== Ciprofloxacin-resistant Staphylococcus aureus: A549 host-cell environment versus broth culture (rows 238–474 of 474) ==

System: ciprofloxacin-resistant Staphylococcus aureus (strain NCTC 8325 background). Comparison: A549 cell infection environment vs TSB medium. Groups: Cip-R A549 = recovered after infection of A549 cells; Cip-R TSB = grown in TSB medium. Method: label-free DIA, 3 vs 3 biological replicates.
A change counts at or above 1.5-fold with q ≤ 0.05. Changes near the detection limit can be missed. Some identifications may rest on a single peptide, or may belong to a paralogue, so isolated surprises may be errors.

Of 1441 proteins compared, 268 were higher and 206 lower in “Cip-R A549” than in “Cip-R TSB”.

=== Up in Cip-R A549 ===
gene,protein_id,protein_name,factor,same_direction_in
SAOUHSC_01998,Q2G281,Hydroxyacid dehydrogenase,2.4×,3/3
SAOUHSC_01673,Q2FY01,PhoH-like protein,2.4×,3/3
SAOUHSC_00297,Q2G158,MurR/RpiR family transcriptional regulator,2.3×,3/3
SAOUHSC_01493,Q2FYF9,Small ribosomal subunit protein bS1,2.3×,3/3
SAOUHSC_02923,Q2G1Y2,Amino acid permease,2.3×,3/3
SAOUHSC_00713,Q2G2T7,Glycosyltransferase 2-like domain-containing protein,2.3×,3/3
SAOUHSC_02585,Q2FVV6,HTH deoR-type domain-containing protein,2.3×,3/3
argF,Q2FUX8,Ornithine carbamoyltransferase,2.3×,3/3
ebpS,Q2FYF1,Elastin-binding protein EbpS,2.3×,3/3
SAOUHSC_00794,Q2G033,Glycolytic operon regulator,2.3×,3/3
SAOUHSC_02774,Q2FVE0,Carboxymuconolactone decarboxylase-like domain-containing protein,2.3×,3/3
SAOUHSC_02244,Q2FWN8,Probable succinyl-diaminopimelate desuccinylase,2.2×,3/3
SAOUHSC_00370,Q2G0Z1,Uncharacterized protein,2.2×,3/3
SAOUHSC_02265,Q2FWM4,Accessory gene regulator protein A,2.2×,3/3
guaC,Q2FYU4,GMP reductase,2.2×,3/3
SAOUHSC_00957,Q2FZP3,TerC family protein,2.2×,3/3
sucC,Q2FZ37,Succinate--CoA ligase [ADP-forming] subunit beta,2.2×,3/3
SAOUHSC_02662,Q2FVP0,PTS system sucrose-specific IIBC component,2.2×,3/3
SAOUHSC_00774,Q2G277,HD domain-containing protein,2.2×,3/3
floA,Q2FXZ9,Flotillin-like protein FloA,2.2×,3/3
ptsG,Q2G1G8,PTS system glucose-specific EIICBA component,2.1×,3/3
SAOUHSC_02619,Q2FVS3,ABC transporter domain-containing protein,2.1×,3/3
SAOUHSC_01027,Q2FZH7,DUF697 domain-containing protein,2.1×,3/3
SAOUHSC_00319,Q2G136,Luciferase-like domain-containing protein,2.1×,3/3
SAOUHSC_02542,Q2FVY0,Molybdopterin molybdenumtransferase,2.1×,3/3
pckA,Q2G1W2,Phosphoenolpyruvate carboxykinase (ATP),2.1×,3/3
glcB,Q2FV87,PTS system glucoside-specific EIICBA component,2.1×,3/3
SAOUHSC_01317,Q2FYV7,NERD domain-containing protein,2.1×,3/3
SAOUHSC_01665,Q2FY09,CBS domain protein,2.1×,3/3
SAOUHSC_02465,Q2FW52,Uncharacterized hydrolase SAOUHSC_02465,2.1×,3/3
mscL,P68805,Large-conductance mechanosensitive channel,2×,3/3
alaS,Q2FXV9,Alanine--tRNA ligase,2×,3/3
SAOUHSC_01794,Q2FXP2,Glyceraldehyde-3-phosphate dehydrogenase,2×,3/3
SAOUHSC_02690,Q2G1U8,ZinT domain-containing protein,2×,3/3
gpmI,Q2G029,"2,3-bisphosphoglycerate-independent phosphoglycerate mutase",2×,3/3
SAOUHSC_00795,Q2G032,Glyceraldehyde-3-phosphate dehydrogenase,2×,3/3
mraZ,Q2FZ97,Transcriptional regulator MraZ,2×,3/3
SAOUHSC_01051,Q2G2G5,DUF4064 domain-containing protein,2×,3/3
SAOUHSC_00056,Q2G1P7,HTH araC/xylS-type domain-containing protein,2×,3/3
SAOUHSC_02687,Q2G1V0,"Formate/nitrite transporter, putative",2×,3/3
aldH1,Q2FWX9,"4,4'-diaponeurosporen-aldehyde dehydrogenase",2×,3/3
icaR,Q9RQQ0,Biofilm operon icaADBC HTH-type negative transcriptional regulator IcaR,2×,3/3
mnhD1,Q2G2H7,Na(+)/H(+) antiporter subunit D1,2×,3/3
SAOUHSC_02942,Q2FV02,"Anaerobic ribonucleoside-triphosphate reductase, putative",2×,3/3
SAOUHSC_01981,Q2FX96,histidine kinase,2×,3/3
SAOUHSC_02546,Q2FVX6,"Molybdenum transport ATP-binding protein ModC, putative",1.9×,3/3
eno,Q2G028,Enolase,1.9×,3/3
SAOUHSC_00532,Q2G0M8,Putative pyridoxal phosphate-dependent acyltransferase,1.9×,3/3
SAOUHSC_02541,Q2FVY1,Molybdopterin-guanine dinucleotide biosynthesis protein MobB,1.9×,3/3
SAOUHSC_00866,Q2FZW9,"D-isomer specific 2-hydroxyacid dehydrogenase, NAD binding domain protein",1.9×,3/3
dltD,Q2FZW3,Protein DltD,1.9×,3/3
SAOUHSC_00879,Q2FZV6,Probable cytosol aminopeptidase,1.9×,3/3
SAOUHSC_00844,Q2FZZ0,Lipoprotein,1.9×,3/3
SAOUHSC_01362,Q2G2M0,Tautomerase,1.9×,3/3
recX,Q2G2G9,Regulatory protein RecX,1.9×,3/3
hptR,Q2G1E1,Transcriptional regulatory protein HptR,1.9×,3/3
srrA,Q2FY79,Transcriptional regulatory protein SrrA,1.9×,3/3
lysA,Q2FYN4,Diaminopimelate decarboxylase,1.8×,3/3
dltA,Q2FZW6,D-alanine--D-alanyl carrier protein ligase,1.8×,3/3
scdA,P72360,Iron-sulfur cluster repair protein ScdA,1.8×,3/3
ald2,Q2FXL7,Alanine dehydrogenase 2,1.8×,3/3
SAOUHSC_00465,Q2G0S9,Veg protein,1.8×,3/3
arlS,Q9KJN3,Signal transduction histidine-protein kinase ArlS,1.8×,3/3
SAOUHSC_00690,Q2G0B5,Uncharacterized protein,1.8×,3/3
SAOUHSC_02134,Q2G234,Nitric oxide synthase oxygenase,1.8×,3/3
SAOUHSC_00162,Q2G1G2,Type I restriction enzyme endonuclease subunit,1.8×,3/3
SAOUHSC_00792,Q2G035,Epimerase family protein SAOUHSC_00792,1.8×,3/3
SAOUHSC_00287,Q2G167,Putative hemin import ATP-binding protein HrtA,1.8×,3/3
ftnA,Q2FWZ8,Bacterial non-heme ferritin,1.8×,3/3
katA,Q2FYU7,Catalase,1.8×,3/3
SAOUHSC_01408,Q2FYM7,TelA-like protein SAOUHSC_01408,1.8×,3/3
SAOUHSC_02387,Q2FWB1,NAD(P)-binding domain-containing protein,1.8×,3/3
sucD,Q2FZ36,Succinate--CoA ligase [ADP-forming] subunit alpha,1.8×,3/3
SAOUHSC_02740,Q2FVH2,Quinolone resistance protein NorB,1.8×,3/3
mprF,Q2G2M2,Phosphatidylglycerol lysyltransferase,1.8×,3/3
arlR,Q9KJN4,Response regulator ArlR,1.7×,3/3
SAOUHSC_02301,Q2FWJ1,"SigmaB regulation protein RsbU, putative",1.7×,3/3
odhA,Q2FYM1,2-oxoglutarate dehydrogenase E1 component,1.7×,3/3
rpiA,Q2FVT0,Ribose-5-phosphate isomerase A,1.7×,3/3
SAOUHSC_00333,Q2G1V4,"ABC transporter, ATP-binding protein, putative",1.7×,3/3
SAOUHSC_02631,Q2G2W4,HTH tetR-type domain-containing protein,1.7×,3/3
SAOUHSC_01868,Q2FXH9,Putative dipeptidase SAOUHSC_01868,1.7×,3/3
SAOUHSC_02133,Q2G235,Nicotinate phosphoribosyltransferase,1.7×,3/3
hprK,Q2G045,HPr kinase/phosphorylase,1.7×,3/3
SAOUHSC_00648,Q2G2E4,NupC/NupG family nucleoside CNT transporter,1.7×,3/3
SAOUHSC_01835,Q2FXJ9,HAD family hydrolase,1.7×,3/3
argH,Q2FZU2,Argininosuccinate lyase,1.7×,3/3
SAOUHSC_00285,Q2G168,Putative hemin transport system permease protein HrtB,1.7×,3/3
SAOUHSC_01973,Q2G2T1,HD domain-containing protein,1.7×,3/3
SAOUHSC_01282,Q2FYZ0,Glutathione peroxidase,1.7×,3/3
SAOUHSC_01742,Q2FXU1,GTP pyrophosphokinase,1.7×,3/3
codY,Q2FZ27,Global transcriptional regulator CodY,1.7×,3/3
pgcA,Q2FVC1,Phosphoglucomutase,1.7×,3/3
SAOUHSC_00151,Q2G1H2,Branched-chain amino acid transport system carrier protein,1.7×,3/3
dacA,Q2FW92,Diadenylate cyclase,1.7×,3/3
SAOUHSC_01326,Q2FYU8,Amino acid permease/ SLC12A domain-containing protein,1.6×,3/3
SAOUHSC_00647,Q2G2E5,ABC transporter ATP-binding protein,1.6×,3/3
SAOUHSC_00371,Q2G0Z0,General stress protein 17M-like domain-containing protein,1.6×,3/3
SAOUHSC_02961,Q2FUY4,HTH marR-type domain-containing protein,1.6×,3/3
SAOUHSC_01664,Q2FY10,"Putative pyruvate, phosphate dikinase regulatory protein",1.6×,3/3
rpmI,Q2FXQ0,Large ribosomal subunit protein bL35,1.6×,3/3
argR,Q2FY49,Arginine repressor,1.6×,3/3
SAOUHSC_02129,Q2G2R7,Staphostatin A domain-containing protein,1.6×,3/3
graR,Q2G0E0,Response regulator protein GraR,1.6×,3/3
SAOUHSC_00800,Q2G027,DUF2127 domain-containing protein,1.6×,3/3
SAOUHSC_00616,Q2G0F3,AB hydrolase-1 domain-containing protein,1.6×,3/3
SAOUHSC_01069,Q2FZG1,SCP-like extracellular protein,1.6×,3/3
hssR,Q2FVQ9,Heme response regulator HssR,1.6×,3/3
SAOUHSC_02145,Q2FWX6,Uncharacterized protein,1.6×,3/3
SAOUHSC_01383,Q2FYQ2,Oligopeptidase F,1.6×,3/3
atpB,Q2G2F4,ATP synthase subunit a,1.6×,3/3
cntA,Q2FVE7,Metal-staphylopine-binding protein CntA,1.6×,3/3
SAOUHSC_00548,Q2G0L2,Glycosyl transferase family 1 domain-containing protein,1.6×,3/3
SAOUHSC_00717,Q2G2G0,DM13 domain-containing protein,1.6×,3/3
gtaB,Q2G1T6,UTP--glucose-1-phosphate uridylyltransferase,1.6×,3/3
SAOUHSC_03016,Q2FUT5,NodB homology domain-containing protein,1.6×,3/3
SAOUHSC_01073,Q2FZF7,DUF7147 domain-containing protein,1.6×,3/3
era,Q2FY06,GTPase Era,1.6×,3/3
SAOUHSC_02929,Q2FV14,Putative long chain fatty acid-CoA ligase VraA,1.6×,3/3
SAOUHSC_02096,Q2FX11,YtxH domain-containing protein,1.6×,3/3
SAOUHSC_00779,Q2G047,UvrABC system protein B,1.6×,3/3
SAOUHSC_02844,Q2FV90,Alpha/beta hydrolase fold-3 domain-containing protein,1.6×,3/3
ecfT,Q2FW36,Energy-coupling factor transporter transmembrane protein EcfT,1.6×,3/3
hslU,Q2FZ28,ATP-dependent protease ATPase subunit HslU,1.6×,3/3
SAOUHSC_02406,Q2FW93,YbbR-like domain-containing protein,1.6×,3/3
SAOUHSC_00363,Q2G0Z8,Uncharacterized protein,1.6×,3/3
SAOUHSC_01974,Q2G2S8,YhaN AAA domain-containing protein,1.5×,3/3
srrB,Q2FY80,Sensor protein SrrB,1.5×,3/3
SAOUHSC_00946,Q2FZQ4,RCK C-terminal domain-containing protein,1.5×,3/3
upp,Q2FWE6,Uracil phosphoribosyltransferase,1.5×,3/3
SAOUHSC_01855,Q2G247,UPF0478 protein SAOUHSC_01855,1.5×,3/3
SAOUHSC_02001,Q2G2N1,Aromatic acid exporter family protein,1.5×,3/3
SAOUHSC_02627,Q2G2W3,Alpha/beta hydrolase fold-3 domain-containing protein,1.5×,3/3
SAOUHSC_00875,Q2FZW0,Type II NADH:quinone oxidoreductase,1.5×,3/3
SAOUHSC_01091,Q2FZE0,RNA 2-O ribose methyltransferase substrate binding domain-containing protein,1.5×,3/3
lipA,Q2FZX4,Lipoyl synthase,1.5×,3/3
SAOUHSC_00501,Q2G0P9,NupC/NupG family nucleoside CNT transporter,1.5×,3/3
dapH,Q2FYN7,"2,3,4,5-tetrahydropyridine-2,6-dicarboxylate N-acetyltransferase",1.5×,3/3
mcsB,Q2G0P6,Protein-arginine kinase,1.5×,3/3
SAOUHSC_02955,Q2FUZ0,histidine kinase,1.5×,3/3
qoxA,Q2FZJ9,Probable quinol oxidase subunit 2,1.5×,3/3
SAOUHSC_02651,Q2FVQ1,N-acetyltransferase domain-containing protein,1.5×,3/3
nusB,Q2FY45,Transcription antitermination protein NusB,1.5×,3/3

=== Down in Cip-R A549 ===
gene,accession,protein,factor,same_direction_in
ahpC,P0A0B7,Alkyl hydroperoxide reductase C,1.8×,3/3
SAOUHSC_00862,Q2FZX3,DUF1027 domain-containing protein,1.8×,3/3
SAOUHSC_01430,Q2FYL0,PTS system glucose-specific EIIA component,1.8×,3/3
nfo,Q2FY16,Probable endonuclease 4,1.8×,3/3
SAOUHSC_01977,Q2FXA0,UPF0342 protein SAOUHSC_01977,1.8×,3/3
carA,Q2FZ73,Carbamoyl phosphate synthase small chain,1.8×,3/3
SAOUHSC_01624,Q2FY42,Biotin carboxyl carrier protein of acetyl-CoA carboxylase,1.8×,3/3
fabZ,Q2FWF5,3-hydroxyacyl-[acyl-carrier-protein] dehydratase FabZ,1.8×,3/3
tmk,Q2G230,Thymidylate kinase,1.8×,3/3
pyrC,Q2FZ74,Dihydroorotase,1.8×,3/3
rbfA,Q2G2Q4,Ribosome-binding factor A,1.8×,3/3
SAOUHSC_00706,Q2G240,HTH deoR-type domain-containing protein,1.8×,3/3
tsaD,Q2FWL2,tRNA N6-adenosine threonylcarbamoyltransferase,1.8×,3/3
pyrE,Q2FZ70,Orotate phosphoribosyltransferase,1.8×,3/3
rplF,Q2FW21,Large ribosomal subunit protein uL6,1.8×,3/3
murA,Q2FWF4,UDP-N-acetylglucosamine 1-carboxyvinyltransferase,1.8×,3/3
SAOUHSC_00182,Q2G1E3,Isoprenylcysteine carboxyl methyltransferase family protein,1.8×,3/3
SAOUHSC_00811,Q2G016,N-acetyltransferase domain-containing protein,1.8×,3/3
sodA,P0A0J3,Superoxide dismutase [Mn] 1,1.7×,3/3
rplX,Q2FW17,Large ribosomal subunit protein uL24,1.7×,3/3
SAOUHSC_02556,Q2FVW7,Acyl-CoA dehydrogenase,1.7×,3/3
tsf,Q2FZ23,Elongation factor Ts,1.7×,3/3
nnrD,Q2G2P8,ADP-dependent (S)-NAD(P)H-hydrate dehydratase,1.7×,3/3
SAOUHSC_01413,Q2G2J8,Uncharacterized protein SAOUHSC_01413,1.7×,3/3
SAOUHSC_00578,Q2G0I7,diphosphomevalonate decarboxylase,1.7×,3/3
SAOUHSC_00707,Q2G238,Tagatose-6-phosphate kinase,1.7×,3/3
SAOUHSC_00577,Q2G0I8,mevalonate kinase,1.7×,3/3
tuf,Q2G0N0,Elongation factor Tu,1.7×,3/3
rpmD,P0A0G2,Large ribosomal subunit protein uL30,1.7×,3/3
rpsE,Q2FW23,Small ribosomal subunit protein uS5,1.7×,3/3
fusA,Q2G0N1,Elongation factor G,1.7×,3/3
SAOUHSC_01661,Q2FY13,tRNA (Adenine-N(1))-methyltransferase,1.7×,3/3
udk,Q2FXW6,Uridine kinase,1.7×,3/3
SAOUHSC_00992,Q2FZK9,"Transcriptional regulator, MarR family, putative",1.7×,3/3
SAOUHSC_01499,Q2FYF3,Uncharacterized protein,1.7×,3/3
mtnN,Q2FXX8,5'-methylthioadenosine/S-adenosylhomocysteine nucleosidase,1.7×,3/3
dnaJ,Q2FXZ3,Chaperone protein DnaJ,1.7×,3/3
sdrC,Q2G0L5,Serine-aspartate repeat-containing protein C,1.7×,3/3
traP,Q2G2F3,Signal transduction protein TRAP,1.7×,3/3
SAOUHSC_02373,Q2FWC5,L-aspartate--L-methionine ligase,1.7×,3/3
SAOUHSC_01622,Q2FY44,Uncharacterized protein,1.7×,3/3
SAOUHSC_01043,Q2G2A3,Dihydrolipoyl dehydrogenase,1.7×,3/3
SAOUHSC_00349,Q2G112,Single-stranded DNA-binding protein,1.6×,3/3
glpK,Q2FYZ5,Glycerol kinase,1.6×,3/3
SAOUHSC_00785,Q2G041,Thioredoxin reductase,1.6×,3/3
SAOUHSC_00917,Q2FZS3,YbhB/YbcL family Raf kinase inhibitor-like protein,1.6×,3/3
mnmG,Q2FUQ3,tRNA uridine 5-carboxymethylaminomethyl modification enzyme MnmG,1.6×,3/3
rplA,Q2G0P0,Large ribosomal subunit protein uL1,1.6×,3/3
SAOUHSC_00849,Q2FZY5,Probable cysteine desulfurase,1.6×,3/3
SAOUHSC_00991,Q2FZL0,Acyltransferase 3 domain-containing protein,1.6×,3/3
SAOUHSC_00336,Q2G124,Probable acetyl-CoA acyltransferase,1.6×,3/3
SAOUHSC_01644,Q2FY29,Metallo-beta-lactamase domain-containing protein,1.6×,3/3
rplT,Q2FXQ1,Large ribosomal subunit protein bL20,1.6×,3/3
rpsP,Q2FZ45,Small ribosomal subunit protein bS16,1.6×,3/3
SAOUHSC_00357,Q2G104,HTH cro/C1-type domain-containing protein,1.6×,3/3
SAOUHSC_02698,Q2FVL3,"Amino acid ABC transproter, permease protein, putative",1.6×,3/3
plsY,Q2FYS6,Glycerol-3-phosphate acyltransferase,1.6×,3/3
SAOUHSC_01679,Q2FXZ6,Threonylcarbamoyladenosine tRNA methylthiotransferase MtaB,1.6×,3/3
SAOUHSC_00909,Q2FZT1,Cof-type HAD-IIB family hydrolase,1.6×,3/3
ruvA,Q2FXT3,Holliday junction branch migration complex subunit RuvA,1.6×,3/3
SAOUHSC_01874,Q2FXH3,Rhodanese domain-containing protein,1.6×,3/3
SAOUHSC_01021,Q2FZI3,ABC transporter domain-containing protein,1.6×,3/3
rpsQ,Q2FW15,Small ribosomal subunit protein uS17,1.6×,3/3
prfA,Q2FWE0,Peptide chain release factor 1,1.6×,3/3
SAOUHSC_00574,Q2G0J0,Phosphate acetyltransferase,1.6×,3/3
tdk,Q2FWD9,Thymidine kinase,1.6×,3/3
SAOUHSC_00669,Q2G0D6,DUF47 domain-containing protein,1.6×,3/3
gmk,Q2G1U0,Guanylate kinase,1.6×,3/3
SAOUHSC_01468,Q2FYH9,YpoC-like domain-containing protein,1.6×,3/3
ptpA,Q2FX12,Low molecular weight protein-tyrosine-phosphatase PtpA,1.6×,3/3
grpE,Q2FXZ1,Protein GrpE,1.6×,3/3
rpsB,Q2FZ25,Small ribosomal subunit protein uS2,1.6×,3/3
coaD,Q2FZF5,Phosphopantetheine adenylyltransferase,1.6×,3/3
SAOUHSC_01475,Q2G255,N-acetyl-alpha-D-glucosaminyl L-malate synthase BshA,1.6×,3/3
rplV,Q2FW11,Large ribosomal subunit protein uL22,1.5×,3/3
rplE,Q2FW18,Large ribosomal subunit protein uL5,1.5×,3/3
SAOUHSC_01425,Q2FYL4,N-acetyltransferase domain-containing protein,1.5×,3/3
SAOUHSC_02381,Q2FWB7,Ferritin/DPS domain-containing protein,1.5×,3/3
SAOUHSC_02531,Q2FVZ0,Major facilitator superfamily (MFS) profile domain-containing protein,1.5×,3/3
ychF,Q2G115,Ribosome-binding ATPase YchF,1.5×,3/3
SAOUHSC_02976,Q2G223,Mannose-6-phosphate isomerase,1.5×,3/3
hchA,Q2G0M7,Protein/nucleic acid deglycase HchA,1.5×,3/3
coaW,Q2FWC7,Type II pantothenate kinase,1.5×,3/3
SAOUHSC_02280,Q2FWK9,tRNA threonylcarbamoyladenosine biosynthesis protein TsaE,1.5×,3/3
nikA,Q2G2P5,Nickel-binding protein NikA,1.5×,3/3
pyrB,Q2FZ75,Aspartate carbamoyltransferase catalytic subunit,1.5×,3/3
pyrG,Q2FWD1,CTP synthase,1.5×,3/3
queE,Q2G1X7,7-carboxy-7-deazaguanine synthase,1.5×,3/3
rpsS,Q2FW10,Small ribosomal subunit protein uS19,1.5×,3/3
murC,Q2FXJ0,UDP-N-acetylmuramate--L-alanine ligase,1.5×,3/3
rpoA,Q2FW32,DNA-directed RNA polymerase subunit alpha,1.5×,3/3
rpsK,Q2FW31,Small ribosomal subunit protein uS11,1.5×,3/3
SAOUHSC_00851,Q2FZY3,Iron-sulfur cluster assembly SufBD family protein SAOUHSC_00851,1.5×,3/3
SAOUHSC_02121,Q2FWY6,CamS family sex pheromone protein,1.5×,3/3